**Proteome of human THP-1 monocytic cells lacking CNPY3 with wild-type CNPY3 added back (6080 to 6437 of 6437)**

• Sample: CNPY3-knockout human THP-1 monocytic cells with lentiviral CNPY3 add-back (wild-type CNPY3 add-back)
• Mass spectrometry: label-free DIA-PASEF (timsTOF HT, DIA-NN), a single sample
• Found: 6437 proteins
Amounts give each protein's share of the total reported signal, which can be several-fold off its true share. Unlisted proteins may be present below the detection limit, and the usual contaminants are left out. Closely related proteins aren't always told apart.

| Symbol | Protein | Abundance (ppm) |
| --- | --- | --- |
| PARP9 | Protein mono-ADP-ribosyltransferase PARP9 | 7.1 |
| RCHY1 | RING finger and CHY zinc finger domain-containing protein 1 | 7.1 |
| PLXNB1 | Plexin-B1 | 7.1 |
| MNX1 | Motor neuron and pancreas homeobox protein 1 | 7.1 |
| GPNMB | Transmembrane glycoprotein NMB | 7.1 |
| SMIM12 | Small integral membrane protein 12 | 7.1 |
| NACC2 | Nucleus accumbens-associated protein 2 | 7.1 |
| BLOC1S2 | Biogenesis of lysosome-related organelles complex 1 subunit 2 | 7.1 |
| TMEM168 | Transmembrane protein 168 | 7.1 |
| BNIP3 | BCL2/adenovirus E1B 19 kDa protein-interacting protein 3 | 7 |
| PLTP | Phospholipid transfer protein | 7 |
| SGO2 | Shugoshin 2 | 7 |
| WASHC2C | WASH complex subunit 2C | 7 |
| AGGF1 | Angiogenic factor with G patch and FHA domains 1 | 7 |
| DTNB | Dystrobrevin beta | 7 |
| ANAPC2 | Anaphase-promoting complex subunit 2 | 7 |
| CD59 | CD59 glycoprotein | 7 |
| RBFA | Putative ribosome-binding factor A, mitochondrial | 6.9 |
| SLC39A14 | Metal cation symporter ZIP14 | 6.9 |
| SUV39H2 | Histone-lysine N-methyltransferase SUV39H2 | 6.9 |
| R3HDM2 | R3H domain-containing protein 2 | 6.9 |
| Mgu | Uroporphyrinogen-III synthase | 6.9 |
| SSNA1 | Microtubule nucleation factor SSNA1 | 6.9 |
| EDRF1 | Erythroid differentiation-related factor 1 | 6.9 |
| CACUL1 | CDK2-associated and cullin domain-containing protein 1 | 6.9 |
| CARD6 | Caspase recruitment domain-containing protein 6 | 6.9 |
| KANSL3 | KAT8 regulatory NSL complex subunit 3 | 6.8 |
| PKMYT1 | Membrane-associated tyrosine- and threonine-specific cdc2-inhibitory kinase | 6.8 |
| PPP1R11 | E3 ubiquitin-protein ligase PPP1R11 | 6.8 |
| NCAM2 | Neural cell adhesion molecule 2 | 6.8 |
| LRRC8A | Volume-regulated anion channel subunit LRRC8A | 6.8 |
| ADGRL3 | Adhesion G protein-coupled receptor L3 | 6.8 |
| MEGF8 | Multiple epidermal growth factor-like domains protein 8 | 6.8 |
| NIN | Ninein | 6.8 |
| SEPTIN3 | Neuronal-specific septin-3 | 6.8 |
| ILRUN | Protein ILRUN | 6.8 |
| BICRA | BRD4-interacting chromatin-remodeling complex-associated protein | 6.8 |
| OPTN | Optineurin | 6.8 |
| THUMPD2 | U6 snRNA (guanine-N(2))-methyltransferase THUMPD2 | 6.8 |
| THAP12 | 52 kDa repressor of the inhibitor of the protein kinase | 6.8 |
| TUBGCP5 | Gamma-tubulin complex component 5 | 6.8 |
| QSER1 | Glutamine and serine-rich protein 1 | 6.8 |
| ATP11C | Phospholipid-transporting ATPase IG | 6.8 |
| ABL2 | Tyrosine-protein kinase ABL2 | 6.8 |
| FBXO6 | F-box only protein 6 | 6.7 |
| ZFP90 | Zinc finger protein 90 homolog | 6.7 |
| ZHX3 | Zinc fingers and homeoboxes protein 3 | 6.7 |
| MCPH1 | Microcephalin | 6.7 |
| PNPLA4 | Patatin-like phospholipase domain-containing protein 4 | 6.7 |
| MTFR2 | Mitochondrial fission regulator 2 | 6.7 |
| POLM | DNA-directed DNA/RNA polymerase mu | 6.7 |
| TRIM4 | E3 ubiquitin-protein ligase TRIM4 | 6.7 |
| KRIT1 | Krev interaction trapped protein 1 | 6.7 |
| BICRAL | BRD4-interacting chromatin-remodeling complex-associated protein-like | 6.6 |
| MSANTD7 | Myb/SANT-like DNA-binding domain-containing protein 7 | 6.6 |
| RABEPK | Rab9 effector protein with kelch motifs | 6.6 |
| PACSIN3 | Protein kinase C and casein kinase substrate in neurons protein 3 | 6.6 |
| HERC1 | Probable E3 ubiquitin-protein ligase HERC1 | 6.6 |
| ING1 | Inhibitor of growth protein 1 | 6.6 |
| TSEN15 | tRNA-splicing endonuclease subunit Sen15 | 6.6 |
| RAD9A | Cell cycle checkpoint control protein RAD9A | 6.6 |
| ZFYVE19 | Abscission/NoCut checkpoint regulator | 6.5 |
| POLR3E | DNA-directed RNA polymerase III subunit RPC5 | 6.5 |
| ITGAV | Integrin alpha-V | 6.5 |
| HECTD4 | Probable E3 ubiquitin-protein ligase HECTD4 | 6.5 |
| CEP152 | Centrosomal protein of 152 kDa | 6.5 |
| CEP128 | Centrosomal protein of 128 kDa | 6.5 |
| VEZF1 | Vascular endothelial zinc finger 1 | 6.5 |
| SEC14L1 | SEC14-like protein 1 | 6.4 |
| IGF1R | Insulin-like growth factor 1 receptor | 6.4 |
| RASSF4 | Ras association domain-containing protein 4 | 6.4 |
| ZYG11B | Protein zyg-11 homolog B | 6.4 |
| SMPD4 | Sphingomyelin phosphodiesterase 4 | 6.4 |
| THNSL1 | Threonine synthase-like 1 | 6.4 |
| OGFRL1 | Opioid growth factor receptor-like protein 1 | 6.3 |
| EYA3 | Protein phosphatase EYA3 | 6.3 |
| PJA2 | E3 ubiquitin-protein ligase Praja-2 | 6.3 |
| SORBS3 | Vinexin | 6.3 |
| SMUG1 | Single-strand selective monofunctional uracil DNA glycosylase | 6.3 |
| ZC3H12D | Probable ribonuclease ZC3H12D | 6.3 |
| CNNM4 | Metal transporter CNNM4 | 6.3 |
| KIF1B | Kinesin-like protein KIF1B | 6.3 |
| TBC1D7 | TBC1 domain family member 7 | 6.3 |
| AFF1 | AF4/FMR2 family member 1 | 6.2 |
| RANGRF | Ran guanine nucleotide release factor | 6.2 |
| BORCS7 | BLOC-1-related complex subunit 7 | 6.2 |
| ARL6 | ADP-ribosylation factor-like protein 6 | 6.2 |
| DST | Dystonin | 6.2 |
| FOXP4 | Forkhead box protein P4 | 6.2 |
| STARD3 | StAR-related lipid transfer protein 3 | 6.1 |
| IGSF8 | Immunoglobulin superfamily member 8 | 6.1 |
| KXD1 | KxDL motif-containing protein 1 | 6.1 |
| CXCR4 | C-X-C chemokine receptor type 4 | 6.1 |
| UNC119 | Protein unc-119 homolog A | 6.1 |
| IFT172 | Intraflagellar transport protein 172 homolog | 6.1 |
| PLEKHG2 | Pleckstrin homology domain-containing family G member 2 | 6.1 |
| CRELD1 | Protein disulfide isomerase CRELD1 | 6.1 |
| RMI1 | RecQ-mediated genome instability protein 1 | 6.1 |
| HDAC10 | Polyamine deacetylase HDAC10 | 6.1 |
| PDZD8 | PDZ domain-containing protein 8 | 6 |
| SACS | Sacsin | 6 |
| ACTR6 | Actin-related protein 6 | 6 |
| TMEM242 | Transmembrane protein 242 | 6 |
| MYH14 | Myosin-14 | 6 |
| TBC1D10A | TBC1 domain family member 10A | 6 |
| ZNF511 | Zinc finger protein 511 | 6 |
| TESC | Calcineurin B homologous protein 3 | 6 |
| ROGDI | Protein rogdi homolog | 6 |
| SENP2 | Sentrin-specific protease 2 | 6 |
| NPRL3 | GATOR1 complex protein NPRL3 | 6 |
| JUP | Junction plakoglobin | 6 |
| VAMP4 | Vesicle-associated membrane protein 4 | 6 |
| NFKBIB | NF-kappa-B inhibitor beta | 6 |
| VARS2 | Valine--tRNA ligase, mitochondrial | 5.9 |
| NMNAT3 | Nicotinamide/nicotinic acid mononucleotide adenylyltransferase 3 | 5.9 |
| ODF2 | Outer dense fiber protein 2 | 5.9 |
| DIS3L | DIS3-like exonuclease 1 | 5.9 |
| TP53I11 | Tumor protein p53-inducible protein 11 | 5.9 |
| NAA20 | N-alpha-acetyltransferase 20 | 5.9 |
| ZNHIT6 | Box C/D snoRNA protein 1 | 5.9 |
| IRF2BPL | Probable E3 ubiquitin-protein ligase IRF2BPL | 5.9 |
| CD84 | SLAM family member 5 | 5.9 |
| CREBBP | CREB-binding protein | 5.9 |
| TDRKH | Tudor and KH domain-containing protein | 5.9 |
| TBCEL | Tubulin-specific chaperone cofactor E-like protein | 5.9 |
| PIPOX | Peroxisomal sarcosine oxidase | 5.9 |
| KNL1 | Outer kinetochore KNL1 complex subunit KNL1 | 5.9 |
| CCDC32 | Coiled-coil domain-containing protein 32 | 5.9 |
| PISD | Phosphatidylserine decarboxylase proenzyme, mitochondrial | 5.8 |
| STRN3 | Striatin-3 | 5.8 |
| NFATC3 | Nuclear factor of activated T-cells, cytoplasmic 3 | 5.8 |
| MTMR3 | Phosphatidylinositol-3,5-bisphosphate 3-phosphatase MTMR3 | 5.8 |
| LMBRD1 | Lysosomal cobalamin transport escort protein LMBD1 | 5.8 |
| SLC25A17 | Peroxisomal membrane protein PMP34 | 5.8 |
| BCR | Breakpoint cluster region protein | 5.8 |
| P2RY8 | S-geranylgeranyl-glutathione receptor P2RY8 | 5.8 |
| ZNF142 | Zinc finger protein 142 | 5.8 |
| MGAT5 | Alpha-1,6-mannosylglycoprotein 6-beta-N-acetylglucosaminyltransferase A | 5.8 |
| TEPSIN | AP-4 complex accessory subunit Tepsin | 5.7 |
| ALAS1 | 5-aminolevulinate synthase, non-specific, mitochondrial | 5.7 |
| GORASP1 | Golgi reassembly-stacking protein 1 | 5.7 |
| AHRR | Aryl hydrocarbon receptor repressor | 5.7 |
| CCHCR1 | Coiled-coil alpha-helical rod protein 1 | 5.7 |
| FBRS | Probable fibrosin-1 | 5.7 |
| CUL7 | Cullin-7 | 5.7 |
| RIN3 | Ras and Rab interactor 3 | 5.7 |
| DNA2 | DNA replication ATP-dependent helicase/nuclease DNA2 | 5.7 |
| KLHL18 | Kelch-like protein 18 | 5.6 |
| MAPK8IP3 | C-Jun-amino-terminal kinase-interacting protein 3 | 5.6 |
| LRRK1 | Leucine-rich repeat serine/threonine-protein kinase 1 | 5.6 |
| DROSHA | Ribonuclease 3 | 5.6 |
| ADCY7 | Adenylate cyclase type 7 | 5.6 |
| PARP10 | Protein mono-ADP-ribosyltransferase PARP10 | 5.6 |
| KIDINS220 | Kinase D-interacting substrate of 220 kDa | 5.6 |
| WDSUB1 | WD repeat, SAM and U-box domain-containing protein 1 | 5.6 |
| KLC2 | Kinesin light chain 2 | 5.6 |
| TMEM222 | Transmembrane protein 222 | 5.6 |
| ACAP1 | Arf-GAP with coiled-coil, ANK repeat and PH domain-containing protein 1 | 5.6 |
| RFX3 | Transcription factor RFX3 | 5.6 |
| BIN1 | Myc box-dependent-interacting protein 1 | 5.5 |
| NFKBIL1 | NF-kappa-B inhibitor-like protein 1 | 5.5 |
| GGNBP2 | Gametogenetin-binding protein 2 | 5.5 |
| UBXN8 | UBX domain-containing protein 8 | 5.5 |
| SCMH1 | Polycomb protein SCMH1 | 5.5 |
| TECPR1 | Tectonin beta-propeller repeat-containing protein 1 | 5.5 |
| ARHGAP19 | Rho GTPase-activating protein 19 | 5.5 |
| LILRB2/LILRB1 | Leukocyte immunoglobulin-like receptor subfamily B member 2 | 5.5 |
| CHFR | E3 ubiquitin-protein ligase CHFR | 5.5 |
| RBM41 | RNA-binding protein 41 | 5.5 |
| NUDT18 | 8-oxo-dGDP phosphatase NUDT18 | 5.4 |
| UBE2F | NEDD8-conjugating enzyme UBE2F | 5.4 |
| PLEKHG4 | Puratrophin-1 | 5.4 |
| ZNF451 | E3 SUMO-protein ligase ZNF451 | 5.4 |
| SLC25A35 | Solute carrier family 25 member 35 | 5.4 |
| TCEAL1 | Transcription elongation factor A protein-like 1 | 5.3 |
| NUDT6 | Nucleoside diphosphate-linked moiety X motif 6 | 5.3 |
| MMACHC | Cyanocobalamin reductase / alkylcobalamin dealkylase | 5.3 |
| ZNFX1 | NFX1-type zinc finger-containing protein 1 | 5.3 |
| OTUD5 | OTU domain-containing protein 5 | 5.3 |
| POLR3G | DNA-directed RNA polymerase III subunit RPC7 | 5.3 |
| PLAU | Urokinase-type plasminogen activator | 5.3 |
| ZNF121 | Zinc finger protein 121 | 5.2 |
| OTUD7B | OTU domain-containing protein 7B | 5.2 |
| IQCB1 | IQ calmodulin-binding motif-containing protein 1 | 5.2 |
| ALKBH7 | Alpha-ketoglutarate-dependent dioxygenase alkB homolog 7, mitochondrial | 5.2 |
| TNRC18 | Trinucleotide repeat-containing gene 18 protein | 5.2 |
| PALD1 | Paladin | 5.2 |
| TBC1D22B | TBC1 domain family member 22B | 5.2 |
| KIF14 | Kinesin-like protein KIF14 | 5.2 |
| PTPN22 | Tyrosine-protein phosphatase non-receptor type 22 | 5.2 |
| OBSL1 | Obscurin-like protein 1 | 5.2 |
| USP37 | Ubiquitin carboxyl-terminal hydrolase 37 | 5.1 |
| RICTOR | Rapamycin-insensitive companion of mTOR | 5.1 |
| RAVER2 | Ribonucleoprotein PTB-binding 2 | 5.1 |
| IFNGR1 | Interferon gamma receptor 1 | 5.1 |
| JARID2 | Protein Jumonji | 5.1 |
| STK38L | Serine/threonine-protein kinase 38-like | 5.1 |
| ARHGAP12 | Rho GTPase-activating protein 12 | 5.1 |
| SNRNP35 | U11/U12 small nuclear ribonucleoprotein 35 kDa protein | 5 |
| PEX5 | Peroxisomal targeting signal 1 receptor | 5 |
| CLEC16A | Protein CLEC16A | 5 |
| PIGO | GPI ethanolamine phosphate transferase 3, catalytic subunit | 5 |
| SRSF8 | Serine/arginine-rich splicing factor 8 | 5 |
| FAM3A | Protein FAM3A | 5 |
| MBTD1 | MBT domain-containing protein 1 | 5 |
| IP6K1 | Inositol hexakisphosphate kinase 1 | 4.9 |
| SESN1 | Sestrin-1 | 4.9 |
| CCDC28A | Coiled-coil domain-containing protein 28A | 4.9 |
| ZNF117 | Zinc finger protein 117 | 4.9 |
| SREBF2 | Sterol regulatory element-binding protein 2 | 4.9 |
| SETD1B | Histone-lysine N-methyltransferase SETD1B | 4.9 |
| LPL | Lipoprotein lipase | 4.9 |
| RELB | Transcription factor RelB | 4.9 |
| FUOM | Fucose mutarotase | 4.8 |
| TRIM41 | E3 ubiquitin-protein ligase TRIM41 | 4.8 |
| TSC1 | Hamartin | 4.8 |
| TNFRSF10A | Tumor necrosis factor receptor superfamily member 10A | 4.8 |
| AKAP10 | A-kinase anchor protein 10, mitochondrial | 4.8 |
| PWWP3A | PWWP domain-containing DNA repair factor 3A | 4.8 |
| IRX5 | Iroquois-class homeodomain protein IRX-5 | 4.8 |
| WRAP73 | WD repeat-containing protein WRAP73 | 4.8 |
| NOTCH1 | Neurogenic locus notch homolog protein 1 | 4.8 |
| WEE1 | Wee1-like protein kinase | 4.8 |
| PODXL | Podocalyxin | 4.8 |
| ZBTB40 | Zinc finger and BTB domain-containing protein 40 | 4.8 |
| CRBN | Protein cereblon | 4.7 |
| TPCN1 | Two pore channel protein 1 | 4.7 |
| MSL3 | MSL complex subunit 3 | 4.7 |
| CLN3 | Battenin | 4.7 |
| DOT1L | Histone-lysine N-methyltransferase, H3 lysine-79 specific | 4.7 |
| XAF1 | XIAP-associated factor 1 | 4.7 |
| ANKRD11 | Ankyrin repeat domain-containing protein 11 | 4.7 |
| LIPE | Hormone-sensitive lipase | 4.6 |
| ESPL1 | Separin | 4.6 |
| TATDN2 | 3'-5' RNA nuclease TATDN2 | 4.6 |
| GCAT | 2-amino-3-ketobutyrate coenzyme A ligase, mitochondrial | 4.6 |
| BIRC2 | Baculoviral IAP repeat-containing protein 2 | 4.6 |
| KANK1 | KN motif and ankyrin repeat domain-containing protein 1 | 4.6 |
| TRMU | Mitochondrial tRNA-specific 2-thiouridylase 1 | 4.6 |
| SNAP25 | Synaptosomal-associated protein 25 | 4.5 |
| GPRIN1 | G protein-regulated inducer of neurite outgrowth 1 | 4.5 |
| FBXO5 | F-box only protein 5 | 4.5 |
| ABCA2 | ATP-binding cassette sub-family A member 2 | 4.5 |
| HLX | H2.0-like homeobox protein | 4.5 |
| FAM118B | Protein FAM118B | 4.5 |
| SNRNP48 | U11/U12 small nuclear ribonucleoprotein 48 kDa protein | 4.5 |
| GPATCH2L | G patch domain-containing protein 2-like | 4.5 |
| TMLHE | Trimethyllysine dioxygenase, mitochondrial | 4.4 |
| SLC38A9 | Neutral amino acid transporter 9 | 4.4 |
| MYO1E | Unconventional myosin-Ie | 4.4 |
| TATDN3 | Deoxyribonuclease TATDN3 | 4.4 |
| OXLD1 | Oxidoreductase-like domain-containing protein 1 | 4.4 |
| TRMT13 | tRNA:m(4)X modification enzyme TRM13 homolog | 4.4 |
| CDK16/CDK17 | Cyclin-dependent kinase 16 | 4.4 |
| RHBDD2 | Rhomboid domain-containing protein 2 | 4.4 |
| RNF6 | E3 ubiquitin-protein ligase RNF6 | 4.4 |
| RWDD2B | RWD domain-containing protein 2B | 4.4 |
| MRNIP | MRN complex-interacting protein | 4.3 |
| FAM169A | Soluble lamin-associated protein of 75 kDa | 4.3 |
| NEK4 | Serine/threonine-protein kinase Nek4 | 4.3 |
| METTL25 | Probable methyltransferase-like protein 25 | 4.3 |
| KAT5 | Histone acetyltransferase KAT5 | 4.3 |
| UACA | Uveal autoantigen with coiled-coil domains and ankyrin repeats | 4.3 |
| AOC1 | Diamine oxidase [copper-containing] | 4.3 |
| ENAH | Protein enabled homolog | 4.3 |
| KPNA5 | Importin subunit alpha-6 | 4.2 |
| PODXL2 | Podocalyxin-like protein 2 | 4.2 |
| KANK2 | KN motif and ankyrin repeat domain-containing protein 2 | 4.2 |
| TRIOBP | TRIO and F-actin-binding protein | 4.2 |
| MAF1 | Repressor of RNA polymerase III transcription MAF1 homolog | 4.2 |
| MAP2K5 | Dual specificity mitogen-activated protein kinase kinase 5 | 4.2 |
| ATRIP | ATR-interacting protein | 4.1 |
| MINDY2 | Ubiquitin carboxyl-terminal hydrolase MINDY-2 | 4.1 |
| KCTD5 | BTB/POZ domain-containing protein KCTD5 | 4.1 |
| PRDM15 | PR domain zinc finger protein 15 | 4.1 |
| BRPF3 | Bromodomain and PHD finger-containing protein 3 | 4.1 |
| MIS18A | Protein Mis18-alpha | 4 |
| ZBTB2 | Zinc finger and BTB domain-containing protein 2 | 4 |
| MTCL2 | Microtubule cross-linking factor 2 | 4 |
| POMGNT1 | Protein O-linked-mannose beta-1,2-N-acetylglucosaminyltransferase 1 | 3.9 |
| NEO1 | Neogenin | 3.9 |
| MPRIP | Myosin phosphatase Rho-interacting protein | 3.9 |
| KCTD15 | BTB/POZ domain-containing protein KCTD15 | 3.8 |
| ALOX5 | Polyunsaturated fatty acid 5-lipoxygenase | 3.8 |
| TYSND1 | Peroxisomal leader peptide-processing protease | 3.8 |
| MEX3A | RNA-binding protein MEX3A | 3.8 |
| ADAMTSL4 | ADAMTS-like protein 4 | 3.8 |
| SFT2D3 | Vesicle transport protein SFT2C | 3.8 |
| RNF170 | E3 ubiquitin-protein ligase RNF170 | 3.8 |
| WDR24 | GATOR2 complex protein WDR24 | 3.8 |
| KIF21A | Kinesin-like protein KIF21A | 3.8 |
| FBP1 | Fructose-1,6-bisphosphatase 1 | 3.8 |
| AKAP7 | A-kinase anchor protein 7 isoform gamma | 3.7 |
| ZEB1 | Zinc finger E-box-binding homeobox 1 | 3.7 |
| DDHD2 | Triacylglycerol hydrolase DDHD2 | 3.7 |
| CLSPN | Claspin | 3.6 |
| ANTXR2 | Anthrax toxin receptor 2 | 3.6 |
| POC1A | POC1 centriolar protein homolog A | 3.6 |
| FZD6 | Frizzled-6 | 3.6 |
| ZBTB34 | Zinc finger and BTB domain-containing protein 34 | 3.6 |
| PIR | Pirin | 3.5 |
| AGTPBP1 | Cytosolic carboxypeptidase 1 | 3.5 |
| MRPL32 | Large ribosomal subunit protein bL32m | 3.5 |
| GORAB | RAB6-interacting golgin | 3.5 |
| RAD51D | DNA repair protein RAD51 homolog 4 | 3.4 |
| PKP4/CTNND2 | Plakophilin-4 | 3.3 |
| SCLT1 | Sodium channel and clathrin linker 1 | 3.3 |
| PHLPP1 | PH domain leucine-rich repeat-containing protein phosphatase 1 | 3.3 |
| NUBPL | Iron-sulfur cluster transfer protein NUBPL | 3.3 |
| RAI14 | Ankycorbin | 3.3 |
| SFMBT1 | Scm-like with four MBT domains protein 1 | 3.2 |
| AFF4 | AF4/FMR2 family member 4 | 3.1 |
| RCCD1 | RCC1 domain-containing protein 1 | 3.1 |
| TRIM5 | Tripartite motif-containing protein 5 | 3.1 |
| RAB28 | Ras-related protein Rab-28 | 3.1 |
| PADI2 | Protein-arginine deiminase type-2 | 3 |
| CENPX | Centromere protein X | 3 |
| SSH2 | Protein phosphatase Slingshot homolog 2 | 3 |
| EMB | Embigin | 3 |
| PLEKHA3 | Pleckstrin homology domain-containing family A member 3 | 2.9 |
| SLC6A15 | Sodium-dependent neutral amino acid transporter B(0)AT2 | 2.9 |
| EXO1 | Exonuclease 1 | 2.9 |
| SDCCAG8 | Serologically defined colon cancer antigen 8 | 2.9 |
| RPL22L1 | Ribosomal protein eL22-like | 2.9 |
| LMF2 | Lipase maturation factor 2 | 2.9 |
| DALRD3 | DALR anticodon-binding domain-containing protein 3 | 2.8 |
| TCEAL4 | Transcription elongation factor A protein-like 4 | 2.7 |
| FAM83H | Protein FAM83H | 2.7 |
| HAGHL | Hydroxyacylglutathione hydrolase-like protein | 2.7 |
| MTHFR | Methylenetetrahydrofolate reductase (NADPH) | 2.7 |
| RBL2 | Retinoblastoma-like protein 2 | 2.6 |
| UMAD1 | UBAP1-MVB12-associated (UMA)-domain containing protein 1 | 2.6 |
| BUB1 | Mitotic checkpoint serine/threonine-protein kinase BUB1 | 2.6 |
| IFT20 | Intraflagellar transport protein 20 homolog | 2.6 |
| PARP16 | Protein mono-ADP-ribosyltransferase PARP16 | 2.4 |
| MROH1 | Maestro heat-like repeat-containing protein family member 1 | 2.4 |
| HDAC8 | Histone deacetylase 8 | 2.4 |
| TBCK | TBC domain-containing protein kinase-like protein | 2.3 |
| HYCC2 | Hyccin 2 | 2.3 |
| MATK | Megakaryocyte-associated tyrosine-protein kinase | 2.3 |
| RASAL2 | Ras GTPase-activating protein nGAP | 2.2 |
| LGALS12 | Galectin-12 | 2.2 |
| SNCA | Alpha-synuclein | 2.2 |
| TXNDC11 | Thioredoxin domain-containing protein 11 | 2.1 |
| C22orf39 | Synaptic plasticity regulator PANTS | 2 |
| CRYBG3 | Very large A-kinase anchor protein | 1.9 |
| APC | Adenomatous polyposis coli protein | 1.8 |
| E2F8 | Transcription factor E2F8 | 1.7 |
| ZNF274 | Neurotrophin receptor-interacting factor homolog | 1.7 |
| CDKN1B | Cyclin-dependent kinase inhibitor 1B | 1.6 |
| CCT6B | T-complex protein 1 subunit zeta-2 | 1.5 |
| POLR3H | DNA-directed RNA polymerase III subunit RPC8 | 1.5 |
| ZFX | Zinc finger X-chromosomal protein | 1.3 |
| FAM114A1 | Protein NOXP20 | 1.3 |
| MINK1 | Misshapen-like kinase 1 | 1.1 |
| TTC21B | Tetratricopeptide repeat protein 21B | 0.88 |
| OFD1 | Centriole and centriolar satellite protein OFD1 | 0.66 |
| STK11 | Serine/threonine-protein kinase STK11 | 0.55 |